**bktB – Beta-ketothiolase BktB, Pseudomonas putida**

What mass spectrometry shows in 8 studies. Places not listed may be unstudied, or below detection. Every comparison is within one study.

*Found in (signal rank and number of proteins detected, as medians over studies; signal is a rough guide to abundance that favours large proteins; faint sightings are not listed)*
• cultured cells; rank 390 of 2100 (8 studies, middle half 340 to 480)

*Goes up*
• isoprenol vs no isoprenol, in Pseudomonas putida KT2440 strain HGL0640 cultured in M9 glucose medium: 4.8× (n=3)

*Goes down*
• p-coumarate added to D-alanine and L-malate vs D-alanine and L-malate alone, in engineered Pseudomonas putida KT2440 strain grown in M9 minimal medium: 1.5× (n=3)
• isoprenol vs no isoprenol, in Pseudomonas putida KT2440 strain HGL0638 cultured in M9 glucose medium: 1.9× (n=3)
• CRISPRi PP_0368+PP_0528+PP_0812 vs control strain, in Pseudomonas putida KT2440 CRISPRi strains engineered for isoprenol production: 2.4× (n=3)
• CRISPRi PP_0368+PP_0751+PP_0812 vs control strain, in Pseudomonas putida KT2440 CRISPRi strains engineered for isoprenol production: 1.5× (n=3)
• CRISPRi PP_0368+PP_0812+PP_4189 vs control strain, in Pseudomonas putida KT2440 CRISPRi strains engineered for isoprenol production: 1.8× (n=3)
• CRISPRi PP_0751+PP_1317 vs control strain, in Pseudomonas putida KT2440 CRISPRi strains engineered for isoprenol production: 4.3× (n=3); this study has 4 more such comparisons